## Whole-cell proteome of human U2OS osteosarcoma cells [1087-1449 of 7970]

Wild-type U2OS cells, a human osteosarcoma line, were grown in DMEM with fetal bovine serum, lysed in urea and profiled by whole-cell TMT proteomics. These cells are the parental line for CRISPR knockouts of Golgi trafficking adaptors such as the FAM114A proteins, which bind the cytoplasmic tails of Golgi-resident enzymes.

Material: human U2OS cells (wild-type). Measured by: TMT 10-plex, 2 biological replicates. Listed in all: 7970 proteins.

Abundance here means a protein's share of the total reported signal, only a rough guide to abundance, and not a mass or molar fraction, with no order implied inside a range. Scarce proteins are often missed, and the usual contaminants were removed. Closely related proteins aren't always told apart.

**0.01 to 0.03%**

| Gene | Description |
| --- | --- |
| AARS2 | Alanine--tRNA ligase, mitochondrial |
| AASDHPPT | L-aminoadipate-semialdehyde dehydrogenase-phosphopantetheinyl transferase |
| AASS | Alpha-aminoadipic semialdehyde synthase, mitochondrial |
| AATF | Protein AATF |
| ACAD9 | Complex I assembly factor ACAD9, mitochondrial |
| ACADM | Medium-chain specific acyl-CoA dehydrogenase, mitochondrial |
| ACTG1 | Actin, cytoplasmic 2 |
| ACTR1A | Alpha-centractin |
| ADK | Adenosine kinase |
| AFG2A | ATPase family gene 2 protein homolog A |
| AHCTF1 | Protein ELYS |
| AK3 | GTP:AMP phosphotransferase AK3, mitochondrial |
| AKAP12 | A-kinase anchor protein 12 |
| AKAP9 | A-kinase anchor protein 9 |
| AKR1B1 | Aldo-keto reductase family 1 member B1 |
| ALDH9A1 | 4-trimethylaminobutyraldehyde dehydrogenase |
| ANAPC1 | Anaphase-promoting complex subunit 1 |
| ANXA3 | Annexin A3 |
| ANXA7 | Annexin A7 |
| AP1B1 | AP-1 complex subunit beta-1 |
| AP1G1 | AP-1 complex subunit gamma-1 |
| APEH | Acylamino-acid-releasing enzyme |
| APMAP | Adipocyte plasma membrane-associated protein |
| APOBEC3B | DNA dC->dU-editing enzyme APOBEC-3B |
| ARFGAP1 | ADP-ribosylation factor GTPase-activating protein 1 |
| ARPC1A | Actin-related protein 2/3 complex subunit 1A |
| ARPC2 | Actin-related protein 2/3 complex subunit 2 |
| ARPC3 | Actin-related protein 2/3 complex subunit 3 |
| ATL2 | Atlastin-2 |
| ATP5PF | ATP synthase peripheral stalk subunit F6, mitochondrial |
| ATP6V1B2 | V-type proton ATPase subunit B, brain isoform |
| ATXN10 | Ataxin-10 |
| BCAP31 | B-cell receptor-associated protein 31 |
| BCAS2 | Pre-mRNA-splicing factor SPF27 |
| BCAT1 | Branched-chain-amino-acid aminotransferase, cytosolic |
| BICD2 | Protein bicaudal D homolog 2 |
| BRD4 | Bromodomain-containing protein 4 |
| CACTIN | Splicing factor Cactin |
| CALB2 | Calretinin |
| CAMK2D | Calcium/calmodulin-dependent protein kinase type II subunit delta |
| CAPN1 | Calpain-1 catalytic subunit |
| CBR1 | Carbonyl reductase [NADPH] 1 |
| CD9 | CD9 antigen |
| CDC42 | Cell division control protein 42 homolog |
| CELF1 | CUGBP Elav-like family member 1 |
| CHAF1A | Chromatin assembly factor 1 subunit A |
| CIAPIN1 | Anamorsin |
| CLINT1 | Clathrin interactor 1 |
| CLNS1A | Methylosome subunit pICln |
| CNPY3 | Protein canopy homolog 3 |
| COPS3 | COP9 signalosome complex subunit 3 |
| COTL1 | Coactosin-like protein |
| COX4I1 | Cytochrome c oxidase subunit 4 isoform 1, mitochondrial |
| COX5B | Cytochrome c oxidase subunit 5B, mitochondrial |
| CPOX | Oxygen-dependent coproporphyrinogen-III oxidase, mitochondrial |
| CPSF6 | Cleavage and polyadenylation specificity factor subunit 6 |
| CPSF7 | Cleavage and polyadenylation specificity factor subunit 7 |
| CRKL | Crk-like protein |
| CRNKL1 | Crooked neck-like protein 1 |
| CRYZ | Quinone oxidoreductase |
| CSPG4 | Chondroitin sulfate proteoglycan 4 |
| CTBP2 | C-terminal-binding protein 2 |
| CTNND1 | Catenin delta-1 |
| CTSB | Cathepsin B |
| CUL2 | Cullin-2 |
| CUL3 | Cullin-3 |
| CYC1 | Cytochrome c1, heme protein, mitochondrial |
| CYCS | Cytochrome c |
| DAZAP1 | DAZ-associated protein 1 |
| DCAF1 | DDB1- and CUL4-associated factor 1 |
| DCAF13 | DDB1- and CUL4-associated factor 13 |
| DDX20 | Probable ATP-dependent RNA helicase DDX20 |
| DDX24 | ATP-dependent RNA helicase DDX24 |
| DDX50 | ATP-dependent RNA helicase DDX50 |
| DHX36 | ATP-dependent DNA/RNA helicase DHX36 |
| DIAPH1 | Protein diaphanous homolog 1 |
| DLG5 | Disks large homolog 5 |
| DNAJC10 | DnaJ homolog subfamily C member 10 |
| DNM1 | Dynamin-1 |
| DNM2 | Dynamin-2 |
| DOCK7 | Dedicator of cytokinesis protein 7 |
| DPP3 | Dipeptidyl peptidase 3 |
| DRG1 | Developmentally-regulated GTP-binding protein 1 |
| DTYMK | Thymidylate kinase |
| DYNC1I2 | Cytoplasmic dynein 1 intermediate chain 2 |
| ECT2 | Protein ECT2 |
| EFL1 | Elongation factor-like GTPase 1 |
| EIF2AK2 | Interferon-induced, double-stranded RNA-activated protein kinase |
| EIF4E | Eukaryotic translation initiation factor 4E |
| EIF4H | Eukaryotic translation initiation factor 4H |
| ELOB | Elongin-B |
| ELP1 | Elongator complex protein 1 |
| EML4 | Echinoderm microtubule-associated protein-like 4 |
| EPB41L3 | Band 4.1-like protein 3 |
| EPHA2 | Ephrin type-A receptor 2 |
| EPS15 | Epidermal growth factor receptor substrate 15 |
| ERLEC1 | Endoplasmic reticulum lectin 1 |
| ERP44 | Endoplasmic reticulum resident protein 44 |
| EXOSC8 | Exosome complex component RRP43 |
| FAF1 | FAS-associated factor 1 |
| FAF2 | FAS-associated factor 2 |
| FAH | Fumarylacetoacetase |
| FAHD1 | Oxaloacetate tautomerase FAHD1, mitochondrial |
| FERMT2 | Fermitin family homolog 2 |
| FKBP5 | Peptidyl-prolyl cis-trans isomerase FKBP5 |
| FN1 | Fibronectin |
| FSCN1 | Fascin |
| FTO | Alpha-ketoglutarate-dependent dioxygenase FTO |
| G3BP2 | Ras GTPase-activating protein-binding protein 2 |
| GAR1 | H/ACA ribonucleoprotein complex subunit 1 |
| GEMIN4 | Gem-associated protein 4 |
| GFUS | GDP-L-fucose synthase |
| GLA | Alpha-galactosidase A |
| GLOD4 | Glyoxalase domain-containing protein 4 |
| GLRX3 | Glutaredoxin-3 |
| GNB2 | Guanine nucleotide-binding protein G(I)/G(S)/G(T) subunit beta-2 |
| GNS | N-acetylglucosamine-6-sulfatase |
| GOLGA3 | Golgin subfamily A member 3 |
| GPKOW | G-patch domain and KOW motifs-containing protein |
| GRB2 | Growth factor receptor-bound protein 2 |
| GRWD1 | Glutamate-rich WD repeat-containing protein 1 |
| GSS | Glutathione synthetase |
| GTF3C4 | General transcription factor 3C polypeptide 4 |
| H2AZ2/H2AZ1 | Histone H2A.V |
| HADH | Hydroxyacyl-coenzyme A dehydrogenase, mitochondrial |
| HDGFL2 | Hepatoma-derived growth factor-related protein 2 |
| HECTD1 | E3 ubiquitin-protein ligase HECTD1 |
| HERC2 | E3 ubiquitin-protein ligase HERC2 |
| HEXB | Beta-hexosaminidase subunit beta |
| HGS | Hepatocyte growth factor-regulated tyrosine kinase substrate |
| HIP1R | Huntingtin-interacting protein 1-related protein |
| HM13 | Signal peptide peptidase |
| HMMR | Hyaluronan mediated motility receptor |
| HMOX2 | Heme oxygenase 2 |
| HPRT1 | Hypoxanthine-guanine phosphoribosyltransferase |
| HSBP1 | Heat shock factor-binding protein 1 |
| IDH1 | Isocitrate dehydrogenase [NADP] cytoplasmic |
| IDH2 | Isocitrate dehydrogenase [NADP], mitochondrial |
| IGF2BP2 | Insulin-like growth factor 2 mRNA-binding protein 2 |
| INTS1 | Integrator complex subunit 1 |
| INTS3 | Integrator complex subunit 3 |
| IQGAP3 | Ras GTPase-activating-like protein IQGAP3 |
| ITGB5 | Integrin beta-5 |
| ITPR3 | Inositol 1,4,5-trisphosphate-gated calcium channel ITPR3 |
| IWS1 | Protein IWS1 homolog |
| KIAA1217 | Sickle tail protein homolog |
| KIF20A | Kinesin-like protein KIF20A |
| KNL1 | Outer kinetochore KNL1 complex subunit KNL1 |
| KRI1 | Protein KRI1 homolog |
| LAMB3 | Laminin subunit beta-3 |
| LAS1L | Ribosomal biogenesis protein LAS1L |
| LMAN2 | Vesicular integral-membrane protein VIP36 |
| LMO7 | LIM domain only protein 7 |
| LSG1 | Large subunit GTPase 1 homolog |
| LSS | Lanosterol synthase |
| MACROH2A1 | Core histone macro-H2A.1 |
| MACROH2A2 | Core histone macro-H2A.2 |
| MAGED2 | Melanoma-associated antigen D2 |
| MAK16 | Protein MAK16 homolog |
| MAP2K1 | Dual specificity mitogen-activated protein kinase kinase 1 |
| MCCC2 | Methylcrotonoyl-CoA carboxylase beta chain, mitochondrial |
| MED1 | Mediator of RNA polymerase II transcription subunit 1 |
| MESD | LRP chaperone MESD |
| METAP1 | Methionine aminopeptidase 1 |
| MFN2 | Mitofusin-2 |
| MMUT | Methylmalonyl-CoA mutase, mitochondrial |
| MRPL1 | Large ribosomal subunit protein uL1m |
| MRPL10 | Large ribosomal subunit protein uL10m |
| MRPL11 | Large ribosomal subunit protein uL11m |
| MRPL12 | Large ribosomal subunit protein bL12m |
| MRPL28 | Large ribosomal subunit protein bL28m |
| MRPL4 | Large ribosomal subunit protein uL4m |
| MRPL44 | Large ribosomal subunit protein mL44 |
| MRPL45 | Large ribosomal subunit protein mL45 |
| MRPS35 | Small ribosomal subunit protein mS35 |
| MRPS7 | Small ribosomal subunit protein uS7m |
| MTAP | S-methyl-5'-thioadenosine phosphorylase |
| MTOR | Serine/threonine-protein kinase mTOR |
| MYH14 | Myosin-14 |
| MYO18A | Unconventional myosin-XVIIIa |
| NAP1L4 | Nucleosome assembly protein 1-like 4 |
| NCBP1 | Nuclear cap-binding protein subunit 1 |
| NDUFA10 | NADH dehydrogenase [ubiquinone] 1 alpha subcomplex subunit 10, mitochondrial |
| NELFE | Negative elongation factor E |
| NIPBL | Nipped-B-like protein |
| NOA1 | Nitric oxide-associated protein 1 |
| NOC2L | Nucleolar complex protein 2 homolog |
| NOL8 | Nucleolar protein 8 |
| NOL9 | Polynucleotide 5'-hydroxyl-kinase NOL9 |
| NOP2 | 28S rRNA (cytosine(4447)-C(5))-methyltransferase |
| NOSIP | Nitric oxide synthase-interacting protein |
| NPM3 | Nucleoplasmin-3 |
| NSD2 | Histone-lysine N-methyltransferase NSD2 |
| NUDCD1 | NudC domain-containing protein 1 |
| NUP62 | Nuclear pore glycoprotein p62 |
| NUP85 | Nuclear pore complex protein Nup85 |
| OCIAD2 | OCIA domain-containing protein 2 |
| OSBP | Oxysterol-binding protein 1 |
| OTUB1 | Ubiquitin thioesterase OTUB1 |
| P4HA2 | Prolyl 4-hydroxylase subunit alpha-2 |
| PAF1 | RNA polymerase II-associated factor 1 homolog |
| PAPOLA | Poly(A) polymerase alpha |
| PAPSS1 | Bifunctional 3'-phosphoadenosine 5'-phosphosulfate synthase 1 |
| PCMT1 | Protein-L-isoaspartate(D-aspartate) O-methyltransferase |
| PCYOX1 | Prenylcysteine oxidase 1 |
| PDCL3 | Phosducin-like protein 3 |
| PDLIM4 | PDZ and LIM domain protein 4 |
| PELP1 | Proline-, glutamic acid- and leucine-rich protein 1 |
| PES1 | Pescadillo homolog |
| PGAM5 | Serine/threonine-protein phosphatase PGAM5, mitochondrial |
| PGM1 | Phosphoglucomutase-1 |
| PHF3 | PHD finger protein 3 |
| PI4K2A | Phosphatidylinositol 4-kinase type 2-alpha |
| PIK3C2A | Phosphatidylinositol 4-phosphate 3-kinase C2 domain-containing subunit alpha |
| PLCB3 | 1-phosphatidylinositol 4,5-bisphosphate phosphodiesterase beta-3 |
| POLR1B | DNA-directed RNA polymerase I subunit RPA2 |
| POLR1G | DNA-directed RNA polymerase I subunit RPA34 |
| PPIH | Peptidyl-prolyl cis-trans isomerase H |
| PPIL4 | Peptidyl-prolyl cis-trans isomerase-like 4 |
| PPP1R12A | Protein phosphatase 1 regulatory subunit 12A |
| PPP1R8 | Nuclear inhibitor of protein phosphatase 1 |
| PPP1R9B | Neurabin-2 |
| PPP2R1B | Serine/threonine-protein phosphatase 2A 65 kDa regulatory subunit A beta isoform |
| PPP4R3B | Serine/threonine-protein phosphatase 4 regulatory subunit 3B |
| PPP6R3 | Serine/threonine-protein phosphatase 6 regulatory subunit 3 |
| PPT1 | Palmitoyl-protein thioesterase 1 |
| PPWD1 | Peptidylprolyl isomerase domain and WD repeat-containing protein 1 |
| PRC1 | Protein regulator of cytokinesis 1 |
| PRKAR2A | cAMP-dependent protein kinase type II-alpha regulatory subunit |
| PRP4K | Serine/threonine-protein kinase PRP4 homolog |
| PRPF3 | U4/U6 small nuclear ribonucleoprotein Prp3 |
| PRPF4 | U4/U6 small nuclear ribonucleoprotein Prp4 |
| PRPS1 | Ribose-phosphate pyrophosphokinase 1 |
| PSAT1 | Phosphoserine aminotransferase |
| PSMA2 | Proteasome subunit alpha type-2 |
| PSMA3 | Proteasome subunit alpha type-3 |
| PSMB1 | Proteasome subunit beta type-1 |
| PSMB3 | Proteasome subunit beta type-3 |
| PSME4 | Proteasome activator complex subunit 4 |
| PTCD3 | Small ribosomal subunit protein mS39 |
| PTGES2 | Prostaglandin E synthase 2 |
| PTPN23 | Tyrosine-protein phosphatase non-receptor type 23 |
| PUM3 | Pumilio homolog 3 |
| PUS7 | Pseudouridylate synthase 7 homolog |
| PWP2 | Periodic tryptophan protein 2 homolog |
| RAB10 | Ras-related protein Rab-10 |
| RAB2A | Ras-related protein Rab-2A |
| RAB3GAP1 | Rab3 GTPase-activating protein catalytic subunit |
| RAD21 | Double-strand-break repair protein rad21 homolog |
| RDX | Radixin |
| REXO2 | Oligoribonuclease, mitochondrial |
| RFC2 | Replication factor C subunit 2 |
| RFC3 | Replication factor C subunit 3 |
| RMDN1 | Regulator of microtubule dynamics protein 1 |
| RNF213 | E3 ubiquitin-protein ligase RNF213 |
| RNPEP | Aminopeptidase B |
| RPA3 | Replication protein A 14 kDa subunit |
| RPAP3 | RNA polymerase II-associated protein 3 |
| RPL30 | Large ribosomal subunit protein eL30 |
| RPL31 | Large ribosomal subunit protein eL31 |
| RPL37A | Large ribosomal subunit protein eL43 |
| RPL38 | Large ribosomal subunit protein eL38 |
| RPL7A | Large ribosomal subunit protein eL8 |
| RPP30 | Ribonuclease P protein subunit p30 |
| RPRD2 | Regulation of nuclear pre-mRNA domain-containing protein 2 |
| RPS15A | Small ribosomal subunit protein uS8 |
| RPS18 | Small ribosomal subunit protein uS13 |
| RPS24 | Small ribosomal subunit protein eS24 |
| RPS27L | Ribosomal protein eS27-like |
| RPS28 | Small ribosomal subunit protein eS28 |
| RPS9 | Small ribosomal subunit protein uS4 |
| RRM2 | Ribonucleoside-diphosphate reductase subunit M2 |
| RRP1B | Ribosomal RNA processing protein 1 homolog B |
| S100A2 | Protein S100-A2 |
| SACS | Sacsin |
| SAFB | Scaffold attachment factor B1 |
| SAMM50 | Sorting and assembly machinery component 50 homolog |
| SARNP | SAP domain-containing ribonucleoprotein |
| SBDS | Ribosome maturation protein SBDS |
| SEPHS1 | Selenide, water dikinase 1 |
| SFXN3 | Sideroflexin-3 |
| SH3GL1 | Endophilin-A2 |
| SKIC2 | Superkiller complex protein 2 |
| SKIC8 | Superkiller complex protein 8 |
| SLTM | SAFB-like transcription modulator |
| SMARCA4 | SWI/SNF-related matrix-associated actin-dependent regulator of chromatin subfamily A member 4 |
| SMU1 | WD40 repeat-containing protein SMU1 |
| SNRNP40 | U5 small nuclear ribonucleoprotein 40 kDa protein |
| SNRPA1 | U2 small nuclear ribonucleoprotein A' |
| SNRPD3 | Small nuclear ribonucleoprotein Sm D3 |
| SNRPF | Small nuclear ribonucleoprotein F |
| SNU13 | NHP2-like protein 1 |
| SNX1 | Sorting nexin-1 |
| SNX6 | Sorting nexin-6 |
| SPAG5 | Sperm-associated antigen 5 |
| SPAG9 | C-Jun-amino-terminal kinase-interacting protein 4 |
| SPECC1L | Cytospin-A |
| SPEN | Msx2-interacting protein |
| SPR | Sepiapterin reductase |
| SRI | Sorcin |
| SRP14 | Signal recognition particle 14 kDa protein |
| SRP54 | Signal recognition particle subunit SRP54 |
| SRPK1 | SRSF protein kinase 1 |
| SRSF2 | Serine/arginine-rich splicing factor 2 |
| SRSF3 | Serine/arginine-rich splicing factor 3 |
| STAT3 | Signal transducer and activator of transcription 3 |
| STRN | Striatin |
| STT3A | Dolichyl-diphosphooligosaccharide--protein glycosyltransferase subunit STT3A |
| SUGP2 | SURP and G-patch domain-containing protein 2 |
| SUPV3L1 | ATP-dependent RNA helicase SUPV3L1, mitochondrial |
| TBCD | Tubulin-specific chaperone D |
| TBCE | Tubulin-specific chaperone E |
| TCF20 | Transcription factor 20 |
| TERF2IP | Telomeric repeat-binding factor 2-interacting protein 1 |
| TEX10 | Testis-expressed protein 10 |
| TFIP11 | Tuftelin-interacting protein 11 |
| THADA | tRNA (32-2'-O)-methyltransferase regulator THADA |
| THOC1 | THO complex subunit 1 |
| THOP1 | Thimet oligopeptidase |
| TIMM50 | Mitochondrial import inner membrane translocase subunit TIM50 |
| TJP2 | Tight junction protein 2 |
| TK1 | Thymidine kinase, cytosolic |
| TLN2 | Talin-2 |
| TM9SF2 | Transmembrane 9 superfamily member 2 |
| TMED10 | Transmembrane emp24 domain-containing protein 10 |
| TNPO3 | Transportin-3 |
| TNS1 | Tensin-1 |
| TONSL | Tonsoku-like protein |
| TOR1AIP1 | Torsin-1A-interacting protein 1 |
| TPM3 | Tropomyosin alpha-3 chain |
| TRIP11 | Thyroid receptor-interacting protein 11 |
| TRMT5 | tRNA (guanine(37)-N(1))-methyltransferase |
| TSFM | Elongation factor Ts, mitochondrial |
| TSN | Translin |
| TSR1 | Pre-rRNA-processing protein TSR1 homolog |
| TTC1 | Tetratricopeptide repeat protein 1 |
| TUBA1C | Tubulin alpha-1C chain |
| TWF1 | Twinfilin-1 |
| TXN2 | Thioredoxin, mitochondrial |
| TXNDC12 | Thioredoxin domain-containing protein 12 |
| UBA3 | NEDD8-activating enzyme E1 catalytic subunit |
| UBE4B | Ubiquitin conjugation factor E4 B |
| UBQLN1 | Ubiquilin-1 |
| UFL1 | E3 UFM1-protein ligase 1 |
| URB2 | Unhealthy ribosome biogenesis protein 2 homolog |
| USP14 | Ubiquitin carboxyl-terminal hydrolase 14 |
| USP39 | Ubiquitin carboxyl-terminal hydrolase 39 |
| UTP15 | U3 small nucleolar RNA-associated protein 15 homolog |
| UTP3 | Something about silencing protein 10 |
| UTP6 | U3 small nucleolar RNA-associated protein 6 homolog |
| VAT1 | Synaptic vesicle membrane protein VAT-1 homolog |
| VPS4A | Vacuolar protein sorting-associated protein 4A |
| WDHD1 | WD repeat and HMG-box DNA-binding protein 1 |
| WDR11 | WD repeat-containing protein 11 |
| WDR36 | WD repeat-containing protein 36 |
| WDR70 | WD repeat-containing protein 70 |
| XPO7 | Exportin-7 |
| YBX1 | Y-box-binding protein 1 |
| YWHAB | 14-3-3 protein beta/alpha |
| ZC3HAV1 | Zinc finger CCCH-type antiviral protein 1 |
| ZCCHC8 | Zinc finger CCHC domain-containing protein 8 |
| ZMYM3 | Zinc finger MYM-type protein 3 |
| ZRANB2 | Zinc finger Ran-binding domain-containing protein 2 |